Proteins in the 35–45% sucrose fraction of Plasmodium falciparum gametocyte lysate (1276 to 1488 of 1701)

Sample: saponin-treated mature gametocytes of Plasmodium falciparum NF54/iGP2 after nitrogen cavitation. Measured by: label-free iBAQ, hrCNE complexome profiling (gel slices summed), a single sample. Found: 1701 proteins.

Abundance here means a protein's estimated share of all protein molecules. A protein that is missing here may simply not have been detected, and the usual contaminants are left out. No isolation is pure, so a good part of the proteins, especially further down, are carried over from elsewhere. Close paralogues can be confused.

- PF3D7_0308600 – Pre-mRNA-processing factor 19 [9.3 ppm]
- PF3D7_1417500 – H/ACA ribonucleoprotein complex subunit 4, putative [9.3 ppm]
- PF3D7_0527100 – Ubiquitin-conjugating enzyme E2 N, putative [9.3 ppm]
- PF3D7_0319900 – Uncharacterized protein [9.3 ppm]
- PF3D7_0407200 – Aminoacyl-tRNA hydrolase [9.2 ppm]
- PF3D7_1337300 – Exoribonuclease, putative [9.2 ppm]
- PF3D7_1430700 – Glutamate dehydrogenase [9.2 ppm]
- PF3D7_1001000 – Plasmodium RESA N-terminal domain-containing protein [9.1 ppm]
- PF3D7_1001200 – Acyl-CoA binding protein, isoform 2, ACBP2 [8.9 ppm]
- PKG – cGMP-dependent protein kinase [8.9 ppm]
- PF3D7_1220000 – Zinc finger protein, putative [8.7 ppm]
- PF3D7_1116000 – Rhoptry neck protein 4 [8.7 ppm]
- PF3D7_1033700 – Bromodomain protein 1 [8.7 ppm]
- PF3D7_0815200 – Importin subunit beta, putative [8.7 ppm]
- PF3D7_0803500 – AAA family ATPase, putative [8.7 ppm]
- PF3D7_0320500 – Nicotinamidase, putative [8.7 ppm]
- PF3D7_0727500 – mTERF domain-containing protein, putative [8.7 ppm]
- PF3D7_1407700 – Uncharacterized protein [8.6 ppm]
- PF3D7_1022800 – 4-hydroxy-3-methylbut-2-en-1-yl diphosphate synthase (Ferredoxin), putative [8.5 ppm]
- PF3D7_0719500 – LEM3/CDC50 family protein, putative [8.5 ppm]
- PF3D7_0807600 – Uncharacterized protein [8.4 ppm]
- PF3D7_1214100 – GPI ethanolamine phosphate transferase 3, putative [8.4 ppm]
- PF3D7_1472800 – HSP20-like chaperone, putative [8.3 ppm]
- PF3D7_0704200 – tRNA m5C-methyltransferase, putative [8.3 ppm]
- EIF6 – Eukaryotic translation initiation factor 6 [8.3 ppm]
- PF3D7_1325400 – Malaria antigen [8.3 ppm]
- PF3D7_1149000 – Antigen 332, DBL-like protein [8.3 ppm]
- PF3D7_1473200 – DnaJ protein, putative [8.2 ppm]
- PF3D7_1478600 – EMP1-trafficking protein [8.2 ppm]
- PF3D7_1025300 – Aspartyl protease [8.2 ppm]
- PFF1365c – Putative E3 ubiquitin-protein ligase protein PFF1365c [8.1 ppm]
- PF3D7_1119800 – Alternative splicing factor ASF-1, putative [8.1 ppm]
- PF3D7_1226100 – Haloacid dehalogenase-like hydrolase, putative [8 ppm]
- PF3D7_1003800 – U5 small nuclear ribonucleoprotein component, putative [7.9 ppm]
- PF3D7_1410100 – Alpha/beta hydrolase, putative [7.9 ppm]
- PF3D7_1330800 – RNA-binding protein, putative [7.9 ppm]
- PF3D7_0802800 – Serine/threonine-protein phosphatase [7.9 ppm]
- PF3D7_1035500 – Merozoite surface protein 6 [7.8 ppm]
- PF3D7_1324700 – SNARE protein, putative [7.8 ppm]
- PF3D7_0105300 – Cyclase-associated protein [7.8 ppm]
- PF3D7_1037700 – Enhancer of rudimentary homolog [7.8 ppm]
- PF3D7_0812100 – Proteasome activator complex subunit 4, putative [7.8 ppm]
- PF3D7_1315300 – Uncharacterized protein [7.7 ppm]
- PF3D7_1354000 – Uncharacterized protein [7.7 ppm]
- PF3D7_1021700 – Chorein N-terminal domain-containing protein [7.7 ppm]
- PF3D7_0932800 – Importin alpha re-exporter, putative [7.7 ppm]
- PF3D7_1337200 – 1-deoxy-D-xylulose-5-phosphate synthase [7.6 ppm]
- PF3D7_0218000 – Replication factor C subunit 2, putative [7.6 ppm]
- PF3D7_0305200 – GRIP and coiled-coil domain-containing protein [7.6 ppm]
- PF3D7_0713400 – GPCR-like receptor SR25 [7.5 ppm]
- PF3D7_0501100.2 – Heat shock protein 40, type II [7.5 ppm]
- PF3D7_0524400 – Ribosome-interacting GTPase 1, putative [7.5 ppm]
- MAL8P1.31 – Anamorsin homolog [7.5 ppm]
- PF3D7_0527200 – Ubiquitin carboxyl-terminal hydrolase [7.5 ppm]
- PF3D7_1367000 – Suppressor of kinetochore protein 1, putative [7.4 ppm]
- PF3D7_0613300 – Rhoptry protein ROP14 [7.4 ppm]
- PF3D7_1007800 – Uncharacterized protein [7.3 ppm]
- PF3D7_0210900 – Uncharacterized protein [7.3 ppm]
- PF3D7_1234800 – Splicing factor 3B subunit 3, putative [7.3 ppm]
- PF3D7_1455200.1 – Methyltransferase, putative [7.2 ppm]
- PF3D7_0315400 – Uncharacterized protein [7.2 ppm]
- PF3D7_0524600 – 50S ribosomal protein L12, apicoplast, putative [7.2 ppm]
- PF3D7_1435300 – Glutamate synthase (NADH) [7.2 ppm]
- PF3D7_1447700 – Phospholipid/glycerol acyltransferase domain-containing protein [7.1 ppm]
- PF3D7_1406200 – Transcription elongation factor SPT6, putative [7.1 ppm]
- PF3D7_1334200 – Chaperone binding protein, putative [7.1 ppm]
- PF3D7_1237800 – Ubiquitin-like modifier HUB1, putative [7.1 ppm]
- PF3D7_1104600 – Radial spoke head protein, putative [7 ppm]
- IscU – Iron-sulfur cluster assembly protein IscU [7 ppm]
- PF3D7_0913400 – EFP domain-containing protein [6.9 ppm]
- PF3D7_1147300 – Uncharacterized protein [6.7 ppm]
- PF3D7_1116900 – Uncharacterized protein [6.7 ppm]
- PF3D7_1248600 – GPI transamidase component PIG-S [6.6 ppm]
- PF3D7_1418000 – Ubiquitin fusion degradation protein 1, putative [6.6 ppm]
- PF3D7_0318900 – DUF1682 domain-containing protein [6.6 ppm]
- PF3D7_0826100 – HECT-like E3 ubiquitin ligase, putative [6.6 ppm]
- PF3D7_0623900 – Ribonuclease [6.5 ppm]
- PF3D7_1303500 – Sodium/hydrogen exchanger [6.5 ppm]
- PF11_0207 – Uncharacterized protein PF3D7_1120000 [6.5 ppm]
- PF3D7_0627100 – Ankyrin-repeat protein, putative [6.4 ppm]
- PF3D7_0507700 – Nuclear protein localization protein 4, putative [6.4 ppm]
- PF3D7_0207900 – Serine repeat antigen 2 [6.4 ppm]
- PF3D7_1458300 – Uncharacterized protein [6.4 ppm]
- PF3D7_0511200 – Stearoyl-CoA desaturase [6.4 ppm]
- PF3D7_0107100 – Uncharacterized protein [6.4 ppm]
- PF3D7_1035900 – PUM-HD domain-containing protein [6.2 ppm]
- tufA – Elongation factor Tu, apicoplast [6.2 ppm]
- PF3D7_0714500 – Transcription elongation factor s-II, putative [6.2 ppm]
- PF3D7_1219900 – Ribulose-phosphate 3-epimerase [6.2 ppm]
- PF3D7_0316900 – RING-type E3 ubiquitin transferase [6.1 ppm]
- FP1 – Falcipain-1 [6.1 ppm]
- PF3D7_0413700 – Lysine decarboxylase-like protein, putative [6.1 ppm]
- PF3D7_0816000 – Ribosome assembly protein RRB1, putative [6.1 ppm]
- PF3D7_0800100 – Erythrocyte membrane protein 1, PfEMP1 [6.1 ppm]
- PF3D7_0831000 – PRESAN domain-containing protein [6.1 ppm]
- APN1 – Apurinic-apyrimidinic endonuclease 1 [6.1 ppm]
- PF3D7_0211500 – GAF domain-related protein, putative [6.1 ppm]
- PF3D7_0405800 – Uncharacterized protein [6.1 ppm]
- PF3D7_0622500 – 16S rRNA (uracil(1498)-N(3))-methyltransferase [6 ppm]
- PF3D7_0822100 – Mediator of RNA polymerase II transcription subunit 7 [6 ppm]
- PF3D7_0307400 – ATP-dependent Clp protease proteolytic subunit [5.9 ppm]
- PF3D7_0214900 – Rhoptry neck protein 6 [5.9 ppm]
- PF3D7_0823500 – Inner membrane complex protein 1i, putative [5.9 ppm]
- PF3D7_0419700 – Apical merozoite protein [5.9 ppm]
- PF3D7_0627400 – Mitochondrial import inner membrane translocase subunit TIM22 [5.9 ppm]
- PF3D7_1470800 – Chloroquine resistance marker protein [5.8 ppm]
- PF3D7_0308300 – Uncharacterized protein [5.8 ppm]
- PF3D7_0422800 – Serpentine receptor, putative [5.8 ppm]
- PF3D7_1023900 – Chromodomain-helicase-DNA-binding protein 1 homolog, putative [5.8 ppm]
- PF3D7_1221900 – Uncharacterized protein [5.8 ppm]
- PF3D7_1243000 – Syntaxin, Qa-SNARE family [5.8 ppm]
- PF3D7_0725200 – Mago nashi protein homologue, putative [5.7 ppm]
- PF3D7_0813400 – Uncharacterized protein [5.7 ppm]
- PF3D7_0828900 – Uncharacterized protein [5.7 ppm]
- PF3D7_0301300 – Epoxide hydrolase 1 [5.7 ppm]
- PF3D7_0722200 – Rhoptry-associated leucine zipper-like protein 1 [5.6 ppm]
- PF3D7_1028400 – Ribosome production factor 2 homolog [5.6 ppm]
- PF3D7_1312900 – Eukaryotic translation initation factor 4 gamma [5.6 ppm]
- PF3D7_0423200 – BSD-domain protein, putative [5.6 ppm]
- PF3D7_1238600 – Sphingomyelin phosphodiesterase [5.5 ppm]
- PF3D7_1321400 – Palmitoyltransferase [5.5 ppm]
- PF3D7_0319700 – ABC transporter I family member 1, putative [5.4 ppm]
- PF3D7_1033100 – S-adenosylmethionine decarboxylase/ornithine decarboxylase [5.4 ppm]
- PF3D7_1104800 – Metabolite/drug transporter, putative [5.4 ppm]
- PF3D7_0918900 – Glutamate--cysteine ligase [5.4 ppm]
- PF3D7_1301400 – Uncharacterized protein [5.4 ppm]
- PF3D7_1136200 – Uncharacterized protein [5.3 ppm]
- PF3D7_1371900 – Uncharacterized protein [5.3 ppm]
- PF3D7_1339900 – ABC transporter B family member 5, putative [5.2 ppm]
- MAL13P1.336 – Uncharacterized protein MAL13P1.336 [5.2 ppm]
- PF3D7_0505000 – MMS19-like protein, putative [5.2 ppm]
- PFS230P – Male gametocyte surface protein P230p [5.2 ppm]
- PF3D7_0220800 – Cytoadherence linked asexual protein 2 [5.2 ppm]
- PF3D7_1328200 – Uncharacterized protein [5.2 ppm]
- PF3D7_1205500 – E3 ubiquitin-protein ligase CHFR [5.2 ppm]
- PF3D7_0318200 – DNA-directed RNA polymerase subunit [5.1 ppm]
- PF3D7_0806200 – Dpy-19-like C-mannosyltransferase, putative [5.1 ppm]
- PF3D7_1336400 – RanBPM and CLTH-like protein, putative [5.1 ppm]
- PF3D7_0909400 – Exoribonuclease, putative [5 ppm]
- PF3D7_1352000 – GTP-binding protein, putative [5 ppm]
- PF3D7_0219600 – Replication factor C subunit 1 [4.9 ppm]
- PF3D7_0911100 – START domain-containing protein [4.9 ppm]
- PF3D7_1246300 – Clathrin adaptor domain-containing protein, putative [4.9 ppm]
- PF3D7_0528100 – AP complex subunit beta [4.8 ppm]
- PF11_0240 – Dynein heavy chain-like protein 2 [4.8 ppm]
- PFD1115c – Uncharacterized protein PFD1115c [4.8 ppm]
- PF3D7_0810800 – Hydroxymethyldihydropterin pyrophosphokinase-dihydropteroate synthase [4.6 ppm]
- PF3D7_0309300 – N2227-like protein, putative [4.5 ppm]
- CBP2 – CX3CL1-binding protein 2 [4.5 ppm]
- PF3D7_0926700 – Glutamine-dependent NAD(+) synthetase, putative [4.5 ppm]
- PF3D7_1458400 – Aminodeoxychorismate lyase [4.5 ppm]
- PF3D7_1305000 – MCL1 domain-containing protein, putative [4.5 ppm]
- PF3D7_1107300 – Polyadenylate-binding protein-interacting protein 1, putative [4.4 ppm]
- PF3D7_0934700 – UBX domain-containing protein, putative [4.4 ppm]
- PF3D7_1321700 – Splicing factor 1 [4.4 ppm]
- PF3D7_0412000 – LITAF-like zinc finger protein, putative [4.4 ppm]
- PF3D7_1457600 – Uncharacterized protein [4.4 ppm]
- PF3D7_1476500 – Uncharacterized protein [4.4 ppm]
- PF3D7_1440800 – Major facilitator superfamily domain-containing protein, putative [4.3 ppm]
- PF3D7_0703500 – Erythrocyte membrane-associated antigen [4.3 ppm]
- PF3D7_1113000 – Uncharacterized protein [4.3 ppm]
- PF3D7_1476700 – Lysophospholipase, putative [4.3 ppm]
- PF3D7_0812600 – Ubiquitin-conjugating enzyme E2, putative [4.3 ppm]
- PF3D7_1206800 – Uncharacterized protein [4.3 ppm]
- PF3D7_1237900 – Uncharacterized protein [4.3 ppm]
- PF3D7_1149400 – Uncharacterized protein [4.3 ppm]
- PF3D7_0829500 – Uncharacterized protein [4.3 ppm]
- PF3D7_0629900 – Sec14-like cytosolic factor or phosphatidylinositol/phosphatidylcholine transfer protein, putative [4.2 ppm]
- PF3D7_0214800 – Uncharacterized protein [4.2 ppm]
- PF3D7_1126700 – Autophagy-related protein 23, putative [4.2 ppm]
- PF3D7_1455500 – AP-1 complex subunit gamma, putative [4.2 ppm]
- PF3D7_0831300 – Plasmodium RESA N-terminal domain-containing protein [4.1 ppm]
- PF3D7_1327300 – Uncharacterized protein [4.1 ppm]
- PF3D7_1207400 – Uncharacterized protein [4.1 ppm]
- PF3D7_0629400 – Polyadenylate-binding protein 3, putative [4.1 ppm]
- PF3D7_1469400 – Nucleoside transporter 3, putative [4.1 ppm]
- PF3D7_1435100 – Ribonuclease H2 subunit B, putative [4.1 ppm]
- PF3D7_1442900 – Protein transport protein SEC7, putative [4 ppm]
- PF3D7_0308500 – Activator of Hsp90 ATPase, putative [4 ppm]
- PF3D7_1021900 – PHAX domain-containing protein, putative [4 ppm]
- PF3D7_1419200 – Thioredoxin-like protein, putative [4 ppm]
- PF3D7_0503100 – 4-diphosphocytidyl-2-C-methyl-D-erythritol kinase, putative [3.9 ppm]
- PF3D7_0906100 – Vacuolar protein sorting-associated protein 46, putative [3.9 ppm]
- PF3D7_0108300 – Uncharacterized protein [3.9 ppm]
- PF3D7_1428200 – Major facilitator superfamily domain-containing protein, putative [3.9 ppm]
- PF3D7_1149200 – Ring-infected erythrocyte surface antigen [3.9 ppm]
- PF3D7_0731300 – PRESAN domain-containing protein [3.9 ppm]
- PF3D7_1332300 – Trafficking protein particle complex subunit 2, putative [3.8 ppm]
- PF3D7_1205300 – Plasmodium RESA N-terminal domain-containing protein [3.8 ppm]
- PF3D7_1218500 – Dynamin-like protein, putative [3.8 ppm]
- PF3D7_1302600 – Deoxyhypusine hydroxylase [3.8 ppm]
- PF3D7_1229100 – Multidrug resistance-associated protein 2 [3.8 ppm]
- PF3D7_1316600 – Choline-phosphate cytidylyltransferase [3.7 ppm]
- PF3D7_1001600 – Exported lipase 2 [3.7 ppm]
- PF3D7_0803600.1 – GRAM domain-containing protein [3.7 ppm]
- PF3D7_0524300 – Uncharacterized protein [3.7 ppm]
- PF3D7_1468100 – Kelch domain-containing protein, putative [3.6 ppm]
- PF10_0343 – S-antigen protein [3.6 ppm]
- PF3D7_1477700 – PRESAN domain-containing protein [3.6 ppm]
- PF3D7_0920000 – Elongation of fatty acids protein [3.6 ppm]
- PF3D7_1427500 – DNA mismatch repair protein MSH2, putative [3.5 ppm]
- PF3D7_1027400 – DNA-directed RNA polymerase II subunit RPB7, putative [3.5 ppm]
- PF3D7_1409600 – Phosphoglycerate mutase [3.5 ppm]
- PF3D7_1111100 – Replication factor C subunit 5, putative [3.5 ppm]
- PF3D7_1146000 – Ribosome assembly protein 4, putative [3.5 ppm]
- PF3D7_1414500 – Atypical protein kinase, ABC-1 family, putative [3.5 ppm]
- PF3D7_1148700 – PRESAN domain-containing protein [3.5 ppm]
- PF3D7_1233700 – Homocysteine S-methyltransferase, putative [3.4 ppm]
- PF3D7_1420200 – Myosin-specific chaperone UNC, putative [3.4 ppm]
- PF3D7_1445700 – Uncharacterized protein [3.3 ppm]
- RH2a – Reticulocyte-binding protein homolog 2a [3.3 ppm]
- PF3D7_0515800 – BolA-like protein, putative [3.3 ppm]
- PF3D7_1218000 – Thrombospondin-related apical membrane protein [3.3 ppm]